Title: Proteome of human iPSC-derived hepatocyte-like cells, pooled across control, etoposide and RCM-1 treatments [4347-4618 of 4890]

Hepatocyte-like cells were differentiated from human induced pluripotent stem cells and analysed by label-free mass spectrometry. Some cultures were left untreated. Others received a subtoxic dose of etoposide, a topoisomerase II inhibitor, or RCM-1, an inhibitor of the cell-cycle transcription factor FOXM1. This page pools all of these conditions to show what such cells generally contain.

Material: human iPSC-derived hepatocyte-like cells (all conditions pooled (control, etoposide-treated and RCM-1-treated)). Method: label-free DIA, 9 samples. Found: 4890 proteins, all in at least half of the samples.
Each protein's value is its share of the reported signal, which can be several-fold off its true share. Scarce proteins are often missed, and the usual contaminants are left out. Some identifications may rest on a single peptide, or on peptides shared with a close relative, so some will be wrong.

symbol,protein id,name,amount (ppm),detected in
GTF2F1,P35269,General transcription factor IIF subunit 1,4.9,9/9
PHACTR4,Q8IZ21,Phosphatase and actin regulator 4,4.9,8/9
PEX16,Q9Y5Y5,Peroxisomal membrane protein PEX16,4.9,8/9
PDK1,Q15118,"[Pyruvate dehydrogenase (acetyl-transferring)] kinase isozyme 1, mitochondrial",4.9,5/9
PLEKHO2,Q8TD55,Pleckstrin homology domain-containing family O member 2,4.9,8/9
HAT1,O14929,Histone acetyltransferase type B catalytic subunit,4.9,5/9
NUDT18,Q6ZVK8,8-oxo-dGDP phosphatase NUDT18,4.9,8/9
ARIH2,O95376,E3 ubiquitin-protein ligase ARIH2,4.9,8/9
TTI1,O43156,TELO2-interacting protein 1 homolog,4.9,9/9
MYORG,Q6NSJ0,Myogenesis-regulating glycosidase,4.8,8/9
INTS6,Q9UL03,Integrator complex subunit 6,4.8,8/9
STK25,O00506,Serine/threonine-protein kinase 25,4.8,6/9
CNOT11,Q9UKZ1,CCR4-NOT transcription complex subunit 11,4.8,8/9
SMG5,Q9UPR3,Nonsense-mediated mRNA decay factor SMG5,4.8,9/9
NDUFS6,O75380,"NADH dehydrogenase [ubiquinone] iron-sulfur protein 6, mitochondrial",4.8,9/9
ELOVL2,Q9NXB9,Very long chain fatty acid elongase 2,4.8,9/9
RSPH9,Q9H1X1,Radial spoke head protein 9 homolog,4.8,8/9
CASP7,P55210,Caspase-7,4.8,9/9
LRRC41,Q15345,Leucine-rich repeat-containing protein 41,4.8,9/9
TBC1D8B,Q0IIM8,TBC1 domain family member 8B,4.8,9/9
SDHAF2,Q9NX18,"Succinate dehydrogenase assembly factor 2, mitochondrial",4.8,8/9
EPB41L1,Q9H4G0,Band 4.1-like protein 1,4.8,6/9
NPC1L1,Q9UHC9,NPC1-like intracellular cholesterol transporter 1,4.8,6/9
ADGRG6,Q86SQ4,Adhesion G-protein coupled receptor G6,4.8,6/9
HRES1,P13985,Putative HTLV-1-related endogenous sequence,4.8,6/9
STRBP,Q96SI9,Spermatid perinuclear RNA-binding protein,4.8,6/9
TRAV16,A0A0A6YYK6,T cell receptor alpha variable 16,4.7,5/9
UCK2,Q9BZX2,Uridine-cytidine kinase 2,4.7,9/9
RBM22,Q9NW64,Pre-mRNA-splicing factor RBM22,4.7,6/9
RSF1,Q96T23,Remodeling and spacing factor 1,4.7,8/9
FASTKD5,Q7L8L6,"FAST kinase domain-containing protein 5, mitochondrial",4.7,8/9
PHKG2,P15735,"Phosphorylase b kinase gamma catalytic chain, liver/testis isoform",4.7,5/9
HEATR5A,Q86XA9,HEAT repeat-containing protein 5A,4.7,9/9
TRAPPC10,P48553,Trafficking protein particle complex subunit 10,4.7,8/9
TYRO3,Q06418,Tyrosine-protein kinase receptor TYRO3,4.7,6/9
XPC,Q01831,DNA repair protein complementing XP-C cells,4.7,7/9
SNX7,Q9UNH6,Sorting nexin-7,4.7,5/9
PRSS48,Q7RTY5,Serine protease 48,4.7,5/9
ITPRIP,Q8IWB1,"Inositol 1,4,5-trisphosphate receptor-interacting protein",4.7,7/9
ZFYVE21,Q9BQ24,Zinc finger FYVE domain-containing protein 21,4.6,9/9
MGRN1,O60291,E3 ubiquitin-protein ligase MGRN1,4.6,9/9
COMMD7,Q86VX2,COMM domain-containing protein 7,4.6,6/9
STAU2,Q9NUL3,Double-stranded RNA-binding protein Staufen homolog 2,4.6,8/9
ZZEF1,O43149,Zinc finger ZZ-type and EF-hand domain-containing protein 1,4.6,7/9
ASB2,Q96Q27,Ankyrin repeat and SOCS box protein 2,4.6,6/9
CTIF,O43310,CBP80/20-dependent translation initiation factor,4.5,7/9
PEX12,O00623,Peroxisome assembly protein 12,4.5,8/9
COL11A1,P12107,Collagen alpha-1(XI) chain,4.5,5/9
DNAJC8,O75937,DnaJ homolog subfamily C member 8,4.5,9/9
ANKRD13A,Q8IZ07,Ankyrin repeat domain-containing protein 13A,4.5,9/9
CARD19,Q96LW7,Caspase recruitment domain-containing protein 19,4.5,5/9
KIF3A,Q9Y496,Kinesin-like protein KIF3A,4.5,8/9
TEFM,Q96QE5,"Transcription elongation factor, mitochondrial",4.5,5/9
RBM42,Q9BTD8,RNA-binding protein 42,4.5,6/9
DOCK6,Q96HP0,Dedicator of cytokinesis protein 6,4.5,6/9
MAP7D1,Q3KQU3,MAP7 domain-containing protein 1,4.5,9/9
GOLGA5,Q8TBA6,Golgin subfamily A member 5,4.4,9/9
CTNND2,Q9UQB3,Catenin delta-2,4.4,8/9
PSMB8,P28062,Proteasome subunit beta type-8,4.4,9/9
PURB,Q96QR8,Transcriptional regulator protein Pur-beta,4.4,8/9
KIF1C,O43896,Kinesin-like protein KIF1C,4.4,9/9
TBL3,Q12788,Transducin beta-like protein 3,4.4,9/9
ARMH3,Q5T2E6,Armadillo-like helical domain-containing protein 3,4.4,9/9
SHC1,P29353,SHC-transforming protein 1,4.4,5/9
SAFB2,Q14151,Scaffold attachment factor B2,4.4,5/9
TGFBR1,P36897,TGF-beta receptor type-1,4.3,5/9
ZC3H7A,Q8IWR0,Zinc finger CCCH domain-containing protein 7A,4.3,6/9
SLC9A6,Q92581,Sodium/hydrogen exchanger 6,4.3,8/9
ASB10,Q8WXI3,Ankyrin repeat and SOCS box protein 10,4.3,6/9
PPP6R1,Q9UPN7,Serine/threonine-protein phosphatase 6 regulatory subunit 1,4.3,7/9
FADS2B,A8MWK0,Putative fatty acid desaturase 2-like protein FADS2B,4.3,5/9
PRKAR2B,P31323,cAMP-dependent protein kinase type II-beta regulatory subunit,4.3,7/9
PSTPIP2,Q9H939,Proline-serine-threonine phosphatase-interacting protein 2,4.3,7/9
IKBKB,O14920,Inhibitor of nuclear factor kappa-B kinase subunit beta,4.3,6/9
NPIPB15,A6NHN6,Nuclear pore complex-interacting protein family member B15,4.3,5/9
TOMM40L,Q969M1,Mitochondrial import receptor subunit TOM40B,4.3,5/9
TMEM209,Q96SK2,Transmembrane protein 209,4.3,8/9
NBPF1,Q3BBV0,NBPF family member NBPF1,4.3,5/9
CHDH,Q8NE62,"Choline dehydrogenase, mitochondrial",4.2,7/9
ACAD10,Q6JQN1,Acyl-CoA dehydrogenase family member 10,4.2,9/9
FMC1,Q96HJ9,Protein FMC1 homolog,4.2,6/9
MTA3,Q9BTC8,Metastasis-associated protein MTA3,4.2,9/9
YIPF2,Q9BWQ6,Protein YIPF2,4.2,9/9
NDRG2,Q9UN36,Protein NDRG2,4.2,5/9
DHRS1,Q96LJ7,Dehydrogenase/reductase SDR family member 1,4.2,9/9
NOL10,Q9BSC4,Nucleolar protein 10,4.2,8/9
OSMR,Q99650,Oncostatin-M-specific receptor subunit beta,4.2,6/9
TTC39B,Q5VTQ0,Tetratricopeptide repeat protein 39B,4.2,7/9
NDUFAF7,Q7L592,"Protein arginine methyltransferase NDUFAF7, mitochondrial",4.2,8/9
SPG7,Q9UQ90,Mitochondrial inner membrane m-AAA protease component paraplegin,4.2,6/9
VMA21,Q3ZAQ7,Vacuolar ATPase assembly integral membrane protein VMA21,4.2,5/9
CALCOCO1,Q9P1Z2,Calcium-binding and coiled-coil domain-containing protein 1,4.1,8/9
CSNK1G3,Q9Y6M4,Casein kinase I isoform gamma-3,4.1,7/9
UBE2E3,Q969T4,Ubiquitin-conjugating enzyme E2 E3,4.1,8/9
MTARC1,Q5VT66,Mitochondrial amidoxime-reducing component 1,4.1,5/9
SCLY,Q96I15,Selenocysteine lyase,4.1,9/9
SLMAP,Q14BN4,Sarcolemmal membrane-associated protein,4.1,5/9
PPP1R2/PPP1R2B,P41236,Protein phosphatase inhibitor 2,4.1,9/9
DPY19L3,Q6ZPD9,Protein C-mannosyl-transferase DPY19L3,4.1,9/9
EFEMP1,Q12805,EGF-containing fibulin-like extracellular matrix protein 1,4.1,8/9
STRN3,Q13033,Striatin-3,4.1,7/9
TMEM260,Q9NX78,Protein O-mannosyl-transferase TMEM260,4,8/9
USP4,Q13107,Ubiquitin carboxyl-terminal hydrolase 4,4,8/9
CTR9,Q6PD62,RNA polymerase-associated protein CTR9 homolog,4,5/9
WDR7,Q9Y4E6,WD repeat-containing protein 7,4,9/9
GTF2H4,Q92759,General transcription factor IIH subunit 4,4,7/9
DOCK9,Q9BZ29,Dedicator of cytokinesis protein 9,4,8/9
FUT11,Q495W5,GDP-fucose protein O-fucosyltransferase 4,4,5/9
ANTXR1,Q9H6X2,Anthrax toxin receptor 1,4,8/9
GPN1,Q9HCN4,GPN-loop GTPase 1,4,7/9
SDC4,P31431,Syndecan-4,4,5/9
OGFOD1,Q8N543,Prolyl 3-hydroxylase OGFOD1,4,8/9
MEGF6,O75095,Multiple epidermal growth factor-like domains protein 6,3.9,9/9
CFTR,P13569,Cystic fibrosis transmembrane conductance regulator,3.9,6/9
NUTM2A,Q8IVF1,NUT family member 2A,3.9,9/9
KIF5C,O60282,Kinesin heavy chain isoform 5C,3.9,7/9
GMPR,P36959,GMP reductase 1,3.9,8/9
AFG2B,Q9BVQ7,ATPase family gene 2 protein homolog B,3.9,8/9
TMC6,Q7Z403,Transmembrane channel-like protein 6,3.9,9/9
SHOC2,Q9UQ13,Leucine-rich repeat protein SHOC-2,3.9,8/9
HGH1,Q9BTY7,Protein HGH1 homolog,3.9,7/9
CUTC,Q9NTM9,Copper homeostasis protein cutC homolog,3.8,7/9
MINK1,Q8N4C8,Misshapen-like kinase 1,3.8,9/9
PI4K2B,Q8TCG2,Phosphatidylinositol 4-kinase type 2-beta,3.8,9/9
MCM7,P33993,DNA replication licensing factor MCM7,3.8,6/9
UCKL1,Q9NWZ5,Uridine-cytidine kinase-like 1,3.8,6/9
GJD4,Q96KN9,Gap junction delta-4 protein,3.8,6/9
SCTR,P47872,Secretin receptor,3.8,6/9
ABCD4,O14678,Lysosomal cobalamin transporter ABCD4,3.8,5/9
PAFAH2,Q99487,"Platelet-activating factor acetylhydrolase 2, cytoplasmic",3.8,5/9
ACAP2,Q15057,"Arf-GAP with coiled-coil, ANK repeat and PH domain-containing protein 2",3.7,7/9
UTP20,O75691,Small subunit processome component 20 homolog,3.7,9/9
RALGAPA1,Q6GYQ0,Ral GTPase-activating protein subunit alpha-1,3.7,7/9
SEMA4A,Q9H3S1,Semaphorin-4A,3.7,5/9
AKAP13,Q12802,A-kinase anchor protein 13,3.7,9/9
NDUFAF2,Q8N183,NADH dehydrogenase [ubiquinone] 1 alpha subcomplex assembly factor 2,3.7,9/9
DNAJC16,Q9Y2G8,DnaJ homolog subfamily C member 16,3.7,7/9
WDR33,Q9C0J8,pre-mRNA 3' end processing protein WDR33,3.7,7/9
DIS3,Q9Y2L1,Exosome complex exonuclease RRP44,3.7,9/9
DYM,Q7RTS9,Dymeclin,3.6,9/9
CSTF2T,Q9H0L4,Cleavage stimulation factor subunit 2 tau variant,3.6,6/9
ARHGAP10,A1A4S6,Rho GTPase-activating protein 10,3.6,7/9
FCSK,Q8N0W3,L-fucose kinase,3.6,7/9
INTS13,Q9NVM9,Integrator complex subunit 13,3.6,5/9
TBC1D9,Q6ZT07,TBC1 domain family member 9,3.6,6/9
EHBP1L1,Q8N3D4,EH domain-binding protein 1-like protein 1,3.6,9/9
ADAMTS15,Q8TE58,A disintegrin and metalloproteinase with thrombospondin motifs 15,3.5,7/9
ZBTB2,Q8N680,Zinc finger and BTB domain-containing protein 2,3.5,5/9
NDST1,P52848,Bifunctional heparan sulfate N-deacetylase/N-sulfotransferase 1,3.5,8/9
NBEAL2,Q6ZNJ1,Neurobeachin-like protein 2,3.5,8/9
BAG1,Q99933,BAG family molecular chaperone regulator 1,3.5,6/9
NELFE,P18615,Negative elongation factor E,3.5,6/9
CATSPER3,Q86XQ3,Cation channel sperm-associated protein 3,3.5,7/9
ZNF649,Q9BS31,Zinc finger protein 649,3.5,5/9
TLK1,Q9UKI8,Serine/threonine-protein kinase tousled-like 1,3.5,9/9
STAMBP,O95630,STAM-binding protein,3.5,5/9
HACL1,Q9UJ83,2-hydroxyacyl-CoA lyase 1,3.5,6/9
TSC2,P49815,Tuberin,3.5,6/9
FXYD6,Q9H0Q3,FXYD domain-containing ion transport regulator 6,3.5,8/9
DOCK4,Q8N1I0,Dedicator of cytokinesis protein 4,3.5,5/9
PDCL3,Q9H2J4,Phosducin-like protein 3,3.4,9/9
TMEM62,Q0P6H9,Transmembrane protein 62,3.4,6/9
HMGA2,P52926,High mobility group protein HMGI-C,3.4,8/9
AKAP8,O43823,A-kinase anchor protein 8,3.4,9/9
SLC39A9,Q9NUM3,Zinc transporter ZIP9,3.4,9/9
HID1,Q8IV36,Protein HID1,3.4,7/9
FEN1,P39748,Flap endonuclease 1,3.4,9/9
DPYSL4,O14531,Dihydropyrimidinase-related protein 4,3.4,5/9
VEZT,Q9HBM0,Vezatin,3.4,5/9
CHRNE,Q04844,Acetylcholine receptor subunit epsilon,3.4,5/9
PHIP,Q8WWQ0,PH-interacting protein,3.4,9/9
CHUK,O15111,Inhibitor of nuclear factor kappa-B kinase subunit alpha,3.4,9/9
PIK3R2,O00459,Phosphatidylinositol 3-kinase regulatory subunit beta,3.4,8/9
AVPI1,Q5T686,Arginine vasopressin-induced protein 1,3.4,7/9
SLC7A11,Q9UPY5,Cystine/glutamate transporter,3.4,7/9
OAS1,P00973,2'-5'-oligoadenylate synthase 1,3.4,6/9
PLXNA2,O75051,Plexin-A2,3.4,7/9
PDE3A,Q14432,"cGMP-inhibited 3',5'-cyclic phosphodiesterase 3A",3.4,7/9
GCNT1,Q02742,"Beta-1,3-galactosyl-O-glycosyl-glycoprotein beta-1,6-N-acetylglucosaminyltransferase",3.4,8/9
AKAP14,Q86UN6,A-kinase anchor protein 14,3.3,6/9
MAP2K6,P52564,Dual specificity mitogen-activated protein kinase kinase 6,3.3,5/9
ARSK,Q6UWY0,Arylsulfatase K,3.3,5/9
EI24,O14681,Etoposide-induced protein 2.4 homolog,3.3,8/9
ALS2,Q96Q42,Alsin,3.3,7/9
TAFA4,Q96LR4,Chemokine-like protein TAFA-4,3.3,7/9
SLC45A4,Q5BKX6,Solute carrier family 45 member 4,3.3,5/9
ZNF534,Q76KX8,Zinc finger protein 534,3.3,5/9
CDKN2B,P42772,Cyclin-dependent kinase 4 inhibitor B,3.3,5/9
MED30,Q96HR3,Mediator of RNA polymerase II transcription subunit 30,3.3,7/9
PDE9A,O76083,"High affinity cGMP-specific 3',5'-cyclic phosphodiesterase 9A",3.3,5/9
MCUR1,Q96AQ8,Mitochondrial calcium uniporter regulator 1,3.2,9/9
SOAT2,O75908,Sterol O-acyltransferase 2,3.2,6/9
B3GNT4,Q9C0J1,"N-acetyllactosaminide beta-1,3-N-acetylglucosaminyltransferase 4",3.2,6/9
ERBIN,Q96RT1,Erbin,3.2,8/9
OR9K2,Q8NGE7,Olfactory receptor 9K2,3.2,5/9
ZDHHC3,Q9NYG2,Palmitoyltransferase ZDHHC3,3.2,5/9
DPH5,Q9H2P9,Diphthine methyl ester synthase,3.2,5/9
VSNL1,P62760,Visinin-like protein 1,3.2,8/9
CFB,P00751,Complement factor B,3.2,8/9
GAB1,Q13480,GRB2-associated-binding protein 1,3.2,9/9
ATP7A,Q04656,Copper-transporting ATPase 1,3.2,6/9
POLR2H,P52434,"DNA-directed RNA polymerases I, II, and III subunit RPABC3",3.2,9/9
YLPM1,P49750,YLP motif-containing protein 1,3.2,8/9
SYT6,Q5T7P8,Synaptotagmin-6,3.2,7/9
FAF1,Q9UNN5,FAS-associated factor 1,3.2,8/9
UTP14A,Q9BVJ6,U3 small nucleolar RNA-associated protein 14 homolog A,3.2,6/9
SFMBT2,Q5VUG0,Scm-like with four MBT domains protein 2,3.2,8/9
TAP2,Q03519,Antigen peptide transporter 2,3.1,8/9
TCF25,Q9BQ70,Ribosome quality control complex subunit TCF25,3.1,9/9
PEX10,O60683,Peroxisome biogenesis factor 10,3.1,7/9
MBD3,O95983,Methyl-CpG-binding domain protein 3,3.1,7/9
NOL3,O60936,Nucleolar protein 3,3.1,6/9
SPAG7,O75391,Sperm-associated antigen 7,3.1,5/9
AP4S1,Q9Y587,AP-4 complex subunit sigma-1,3.1,9/9
CCDC127,Q96BQ5,Coiled-coil domain-containing protein 127,3.1,6/9
TP53I11,O14683,Tumor protein p53-inducible protein 11,3.1,9/9
PBRM1,Q86U86,Protein polybromo-1,3.1,7/9
LINC01545,Q5VT33,Putative uncharacterized protein encoded by LINC01545,3.1,6/9
DDX19B,Q9UMR2,ATP-dependent RNA helicase DDX19B,3.1,7/9
MAEA,Q7L5Y9,E3 ubiquitin-protein transferase MAEA,3,5/9
UBTD2,Q8WUN7,Ubiquitin domain-containing protein 2,3,9/9
SNX33,Q8WV41,Sorting nexin-33,3,6/9
CALCOCO2,Q13137,Calcium-binding and coiled-coil domain-containing protein 2,3,5/9
UBE4A,Q14139,Ubiquitin conjugation factor E4 A,3,9/9
GIT1,Q9Y2X7,ARF GTPase-activating protein GIT1,3,8/9
PTER,Q96BW5,N-acetyltaurine hydrolase,3,6/9
OARD1,Q9Y530,ADP-ribose glycohydrolase OARD1,3,6/9
ZNF492,Q9P255,Zinc finger protein 492,3,5/9
RNF123,Q5XPI4,E3 ubiquitin-protein ligase RNF123,3,9/9
PLEKHA5,Q9HAU0,Pleckstrin homology domain-containing family A member 5,3,5/9
USP8,P40818,Ubiquitin carboxyl-terminal hydrolase 8,3,5/9
TEDDM1,Q5T9Z0,Transmembrane epididymal protein 1,3,7/9
NUP50,Q9UKX7,Nuclear pore complex protein Nup50,3,9/9
RFC1,P35251,Replication factor C subunit 1,2.9,9/9
ARMCX1,Q9P291,Armadillo repeat-containing X-linked protein 1,2.9,9/9
C1orf210,Q8IVY1,Type III endosome membrane protein TEMP,2.9,9/9
UGT8,Q16880,2-hydroxyacylsphingosine 1-beta-galactosyltransferase,2.9,5/9
ART5,Q96L15,Ecto-ADP-ribosyltransferase 5,2.9,6/9
TRPV2,Q9Y5S1,Transient receptor potential cation channel subfamily V member 2,2.9,9/9
ELP6,Q0PNE2,Elongator complex protein 6,2.9,5/9
TPCN1,Q9ULQ1,Two pore channel protein 1,2.9,7/9
FITM2,Q8N6M3,Acyl-coenzyme A diphosphatase FITM2,2.9,5/9
SARG,Q9BW04,Specifically androgen-regulated gene protein,2.9,9/9
ARHGEF17,Q96PE2,Rho guanine nucleotide exchange factor 17,2.9,9/9
RAB3IP,Q96QF0,Rab-3A-interacting protein,2.9,7/9
TP53RK,Q96S44,EKC/KEOPS complex subunit TP53RK,2.8,5/9
C7orf57,Q8NEG2,Uncharacterized protein C7orf57,2.8,5/9
TEX2,Q8IWB9,Testis-expressed protein 2,2.8,5/9
MTMR1,Q13613,Phosphatidylinositol-3-phosphate phosphatase MTMR1,2.8,9/9
PHLDA3,Q9Y5J5,Pleckstrin homology-like domain family A member 3,2.8,6/9
SULF2,Q8IWU5,Extracellular sulfatase Sulf-2,2.8,6/9
CCDC9,Q9Y3X0,Coiled-coil domain-containing protein 9,2.8,9/9
ZNRD2,O60232,Protein ZNRD2,2.8,8/9
ZC3H4,Q9UPT8,Zinc finger CCCH domain-containing protein 4,2.8,7/9
SMIM11,P58511,Small integral membrane protein 11,2.8,6/9
LAGE3,Q14657,EKC/KEOPS complex subunit LAGE3,2.8,8/9
PPP3CC,P48454,Serine/threonine-protein phosphatase 2B catalytic subunit gamma isoform,2.8,6/9
PNOC,Q13519,Prepronociceptin,2.8,5/9
MGAT4B,Q9UQ53,"Alpha-1,3-mannosyl-glycoprotein 4-beta-N-acetylglucosaminyltransferase B",2.8,6/9
PAAF1,Q9BRP4,Proteasomal ATPase-associated factor 1,2.7,6/9
DENND6A,Q8IWF6,Protein DENND6A,2.7,7/9
MRPL51,Q4U2R6,Large ribosomal subunit protein mL51,2.7,5/9
URB1,O60287,Nucleolar pre-ribosomal-associated protein 1,2.7,6/9
B4GALT7,Q9UBV7,"Beta-1,4-galactosyltransferase 7",2.7,7/9
PIK3C3,Q8NEB9,Phosphatidylinositol 3-kinase catalytic subunit type 3,2.7,8/9
BRWD1,Q9NSI6,Bromodomain and WD repeat-containing protein 1,2.7,7/9
INTS10,Q9NVR2,Integrator complex subunit 10,2.7,9/9
ELP2,Q6IA86,Elongator complex protein 2,2.7,5/9
ZER1,Q7Z7L7,Protein zer-1 homolog,2.7,7/9
CDC123,O75794,Translation initiation factor eIF2 assembly protein,2.7,9/9
KIFAP3,Q92845,Kinesin-associated protein 3,2.7,8/9
ZNF883,P0CG24,Zinc finger protein 883,2.7,5/9